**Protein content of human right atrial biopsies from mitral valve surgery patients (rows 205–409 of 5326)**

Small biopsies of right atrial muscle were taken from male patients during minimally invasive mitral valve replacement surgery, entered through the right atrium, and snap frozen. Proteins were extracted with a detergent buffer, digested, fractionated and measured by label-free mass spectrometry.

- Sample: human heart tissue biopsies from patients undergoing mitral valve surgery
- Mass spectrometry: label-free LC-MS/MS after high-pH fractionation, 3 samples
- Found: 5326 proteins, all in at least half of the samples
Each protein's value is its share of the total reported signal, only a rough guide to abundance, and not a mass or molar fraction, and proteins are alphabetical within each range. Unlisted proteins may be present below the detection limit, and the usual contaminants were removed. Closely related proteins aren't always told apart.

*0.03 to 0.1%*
Gene	Description
A1BG	Alpha-1B-glycoprotein
ACADS	Short-chain specific acyl-CoA dehydrogenase, mitochondrial
ACADSB	Short/branched chain specific acyl-CoA dehydrogenase, mitochondrial
ACO1	Cytoplasmic aconitate hydratase
ACOT9	Acyl-coenzyme A thioesterase 9, mitochondrial
ACSF2	Medium-chain acyl-CoA ligase ACSF2, mitochondrial
ACSL1	Long-chain-fatty-acid--CoA ligase 1
ACTN4	Alpha-actinin-4
ADH5	Alcohol dehydrogenase class-3
ADPRHL1	Inactive ADP-ribosyltransferase ARH2
AFG3L2	Mitochondrial inner membrane m-AAA protease component AFG3L2
AGL	Glycogen debranching enzyme
AHSG	Alpha-2-HS-glycoprotein
AK2	adenylate kinase 2
AK3	GTP:AMP phosphotransferase AK3, mitochondrial
AK4	Adenylate kinase 4, mitochondrial
AKAP12	A-kinase anchor protein 12
AKR1A1	Aldo-keto reductase family 1 member A1
AKR1B1	Aldo-keto reductase family 1 member B1
AKR1C1	Aldo-keto reductase family 1 member C1
ALDH1A1	Aldehyde dehydrogenase 1A1
ALDH4A1	Delta-1-pyrroline-5-carboxylate dehydrogenase, mitochondrial
ALDH5A1	Succinate-semialdehyde dehydrogenase, mitochondrial
ALDH6A1	Methylmalonate-semialdehyde/malonate-semialdehyde dehydrogenase [acylating], mitochondrial
ALDH7A1	Alpha-aminoadipic semialdehyde dehydrogenase
ALDH9A1	4-trimethylaminobutyraldehyde dehydrogenase
ANXA1	Annexin A1
ANXA11	Annexin A11
APCS	Serum amyloid P-component
APOH	Beta-2-glycoprotein 1
ATP1A3	Sodium/potassium-transporting ATPase subunit alpha-3
ATP5F1D	ATP synthase F(1) complex subunit delta, mitochondrial
ATP5F1E	ATP synthase F(1) complex subunit epsilon, mitochondrial
ATP5IF1	ATPase inhibitor, mitochondrial
ATP5ME	ATP synthase F(0) complex subunit e, mitochondrial
ATP5PF	ATP synthase peripheral stalk subunit F6, mitochondrial
BLVRB	Flavin reductase (NADPH)
CA1	Carbonic anhydrase 1
CALD1	Caldesmon
CALM1/CALM3/CALM2	Calmodulin-1
CALR	Calreticulin
CANX	Calnexin
CAP1	Adenylyl cyclase-associated protein 1
CAT	Catalase
CAVIN2	Caveolae-associated protein 2
CCT3	T-complex protein 1 subunit gamma
CCT6A	T-complex protein 1 subunit zeta
CCT8	T-complex protein 1 subunit theta
CDH13	Cadherin-13
CFB	Complement factor B
CFH	Complement factor H
CFL2	Cofilin-2
CHCHD3	MICOS complex subunit MIC19
CISD1	CDGSH iron-sulfur domain-containing protein 1
CLTC	clathrin, heavy chain (Hc)
CNN1	Calponin-1
COL14A1	Collagen alpha-1(XIV) chain
COL6A2	Collagen alpha-2(VI) chain
COL6A6	Collagen alpha-6(VI) chain
COX7C	Cytochrome c oxidase subunit 7C, mitochondrial
CP	Ceruloplasmin
CPT1B	Carnitine O-palmitoyltransferase 1, muscle isoform
CPT2	Carnitine O-palmitoyltransferase 2, mitochondrial
CRAT	Carnitine O-acetyltransferase
CTNNA1	Catenin alpha-1
CYB5R1	NADH-cytochrome b5 reductase 1
CYB5R3	cytochrome b5 reductase 3
DBI	Acyl-CoA-binding protein
DBT	Lipoamide acyltransferase component of branched-chain alpha-keto acid dehydrogenase complex, mitochondrial
DNM1L	Dynamin-1-like protein
DPYSL3	Dihydropyrimidinase-related protein 3
DSTN	Destrin
DYNC1H1	Cytoplasmic dynein 1 heavy chain 1
DYSF	Dysferlin
ECI2	Enoyl-CoA delta isomerase 2
EEF1A1	Elongation factor 1-alpha 1
EHD2	EH domain-containing protein 2
EHD4	EH domain-containing protein 4
ESD	S-formylglutathione hydrolase
EZR	Ezrin
FABP5	Fatty acid-binding protein 5
FBLN1	Fibulin-1
FBLN2	Fibulin-2
FHL2	Four and a half LIM domains protein 2
GDI2	Rab GDP dissociation inhibitor beta
GLO1	Lactoylglutathione lyase
GLUD1/GLUD2	Glutamate dehydrogenase 1, mitochondrial
GPD1L	Glycerol-3-phosphate dehydrogenase 1-like protein
GRHPR	Glyoxylate reductase/hydroxypyruvate reductase
GSTM2	Glutathione S-transferase Mu 2
GSTM3	Glutathione S-transferase Mu 3
GSTO1	Glutathione S-transferase omega-1
GSTP1	Glutathione S-transferase P
H1-0	Histone H1.0
H2AC4/H2AC25/H2AC6	Histone H2A type 1-B/E
H2BC18/H2BC15/H2BC4/…	Histone H2B type 2-F
H3-3A	Histone H3.3
HBD	hemoglobin, delta
HIBADH	3-hydroxyisobutyrate dehydrogenase, mitochondrial
HINT1	Adenosine 5'-monophosphoramidase HINT1
HMGB1	High mobility group protein B1
HNRNPA2B1	Heterogeneous nuclear ribonucleoproteins A2/B1
HNRNPK	Heterogeneous nuclear ribonucleoprotein K
HRC	Sarcoplasmic reticulum histidine-rich calcium-binding protein
HSD17B10	3-hydroxyacyl-CoA dehydrogenase type-2
HSDL2	Hydroxysteroid dehydrogenase-like protein 2
HSPB6	heat shock protein, alpha-crystallin-related, B6
HSPB7	Heat shock protein beta-7
IARS2	Isoleucine--tRNA ligase, mitochondrial
IDH3B	Isocitrate dehydrogenase [NAD] subunit beta, mitochondrial
IDH3G	Isocitrate dehydrogenase [NAD] subunit gamma, mitochondrial
ITIH2	Inter-alpha-trypsin inhibitor heavy chain H2
JUP	Junction plakoglobin
KNG1	kininogen 1
LAP3	Cytosol aminopeptidase
LMNB2	Lamin-B2
LPP	LIM domain containing preferred translocation partner in lipoma
MAOA	Amine oxidase [flavin-containing] A
MAP1B	Microtubule-associated protein 1B
MAP4	Microtubule-associated protein 4
MCCC1	Methylcrotonoyl-CoA carboxylase subunit alpha, mitochondrial
MCCC2	Methylcrotonoyl-CoA carboxylase beta chain, mitochondrial
ME2	NAD-dependent malic enzyme, mitochondrial
MIF	Macrophage migration inhibitory factor
MT-CO2	Cytochrome c oxidase subunit 2
MTHFD1	methylenetetrahydrofolate dehydrogenase (NADP+ dependent) 1, methenyltetrahydrofolate cyclohydrolase, formyltetrahydrofolate synthetase
MYH10	Myosin-10
MYH3	Myosin-3
MYL6	Myosin light polypeptide 6
MYOM3	Myomesin-3
NDUFA10	NADH dehydrogenase [ubiquinone] 1 alpha subcomplex subunit 10, mitochondrial
NDUFA12	NADH dehydrogenase [ubiquinone] 1 alpha subcomplex subunit 12
NDUFA2	NADH dehydrogenase [ubiquinone] 1 alpha subcomplex subunit 2
NDUFA4	Cytochrome c oxidase subunit NDUFA4
NDUFA5	NADH dehydrogenase [ubiquinone] 1 alpha subcomplex subunit 5
NDUFA6	NADH dehydrogenase [ubiquinone] 1 alpha subcomplex subunit 6
NDUFA7	NADH dehydrogenase [ubiquinone] 1 alpha subcomplex subunit 7
NDUFA8	NADH dehydrogenase [ubiquinone] 1 alpha subcomplex subunit 8
NDUFA9	NADH dehydrogenase [ubiquinone] 1 alpha subcomplex subunit 9, mitochondrial
NDUFAB1	Acyl carrier protein, mitochondrial
NDUFB10	NADH dehydrogenase [ubiquinone] 1 beta subcomplex subunit 10
NDUFB9	NADH dehydrogenase [ubiquinone] 1 beta subcomplex subunit 9
NDUFS2	NADH dehydrogenase [ubiquinone] iron-sulfur protein 2, mitochondrial
NDUFS5	NADH dehydrogenase [ubiquinone] iron-sulfur protein 5
NDUFS6	NADH dehydrogenase [ubiquinone] iron-sulfur protein 6, mitochondrial
NDUFV2	NADH dehydrogenase [ubiquinone] flavoprotein 2, mitochondrial
NES	Nestin
NIBAN1	Protein Niban 1
NME2	Nucleoside diphosphate kinase B
NPEPPS	Puromycin-sensitive aminopeptidase
NPPA	Natriuretic peptides A
OBSCN	obscurin, cytoskeletal calmodulin and titin-interacting RhoGEF
OGN	Mimecan
OPA1	Dynamin-like GTPase OPA1, mitochondrial
ORM1	Alpha-1-acid glycoprotein 1
PAM	peptidylglycine alpha-amidating monooxygenase
PCCA	Propionyl-CoA carboxylase alpha chain, mitochondrial
PCCB	Propionyl-CoA carboxylase beta chain, mitochondrial
PCMT1	Protein-L-isoaspartate(D-aspartate) O-methyltransferase
PDHX	Pyruvate dehydrogenase protein X component, mitochondrial
PDLIM3	PDZ and LIM domain 3
PFKP	ATP-dependent 6-phosphofructokinase, platelet type
PFN1	Profilin-1
PGAM1	Phosphoglycerate mutase 1
PGM5	Phosphoglucomutase-like protein 5
PHB1	Prohibitin 1
PLEC	Plectin
PLG	Plasminogen
POSTN	Periostin
PPA2	Inorganic pyrophosphatase 2, mitochondrial
PPIF	Peptidyl-prolyl cis-trans isomerase F, mitochondrial
PPP2R1A	Serine/threonine-protein phosphatase 2A 65 kDa regulatory subunit A alpha isoform
PRELP	Prolargin
PRKAR1A	cAMP-dependent protein kinase type I-alpha regulatory subunit
PRKAR2A	cAMP-dependent protein kinase type II-alpha regulatory subunit
PSAP	Prosaposin
PYGM	Glycogen phosphorylase, muscle form
RNH1	Ribonuclease inhibitor
RPS27A/UBA52/UBB/…	Ubiquitin-ribosomal protein eS31 fusion protein
RYR2	Ryanodine receptor 2
S100A6	Protein S100-A6
SERPINA3	Alpha-1-antichymotrypsin
SERPINB6	serpin peptidase inhibitor, clade B (ovalbumin), member 6
SLC25A11	Mitochondrial 2-oxoglutarate/malate carrier protein
SLC25A12	Electrogenic aspartate/glutamate antiporter SLC25A12, mitochondrial
SLMAP	Sarcolemmal membrane-associated protein
SMYD1	Histone-lysine N-methyltransferase SMYD1
SORBS2	Sorbin and SH3 domain-containing protein 2
SRL	Sarcalumenin
STIP1	Stress-induced-phosphoprotein 1
TAGLN2	Transgelin-2
TKT	Transketolase
TMOD1	Tropomodulin-1
TMSB4X	Thymosin beta-4
TNS1	Tensin-1
UBA1	Ubiquitin-like modifier-activating enzyme 1
UGP2	UTP--glucose-1-phosphate uridylyltransferase
UQCRB	Cytochrome b-c1 complex subunit 7
UQCRH/UQCRHL	Cytochrome b-c1 complex subunit 6, mitochondrial
UQCRQ	Cytochrome b-c1 complex subunit 8
VCAN	Versican core protein
VDAC3	Non-selective voltage-gated ion channel VDAC3
WDR1	WD repeat-containing protein 1
XIRP1	Xin actin-binding repeat-containing protein 1
YWHAG	14-3-3 protein gamma